Plasmodium falciparum PF3D7_1113700 – Lactoylglutathione lyase

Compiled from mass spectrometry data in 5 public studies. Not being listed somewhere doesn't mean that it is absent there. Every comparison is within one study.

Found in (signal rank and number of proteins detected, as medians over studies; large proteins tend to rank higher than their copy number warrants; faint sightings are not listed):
- stage V gametocytes  no. 410 of 2300 (1 study)
- asexual blood stage (Plasmodium falciparum with Homo sapiens)  no. 980 of 5900 (1 study)
- cultured cells  no. 1000 of 3800 (2 studies)
- cultured cells (Plasmodium falciparum with Homo sapiens)  no. 1100 of 2600 (1 study)
- gametocytes  no. 3200 of 4700 (1 study)

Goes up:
- Plasmodium falciparum parasites in cultured human red blood cells, whole cell lysate; GID2 knockout vs wild type: 1.6x (n=5)